== Neurospora crassa rpl-5 Large ribosomal subunit protein uL18 [O59953] ==

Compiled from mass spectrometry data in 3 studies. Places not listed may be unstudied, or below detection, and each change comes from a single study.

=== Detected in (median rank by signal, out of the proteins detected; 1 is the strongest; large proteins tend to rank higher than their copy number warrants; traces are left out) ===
  conidia; #56 of 3600 (1 study)
  cultured cells; #59 of 3200 (2 studies, 43 to 75)
  mycelium; #88 of 3600 (1 study)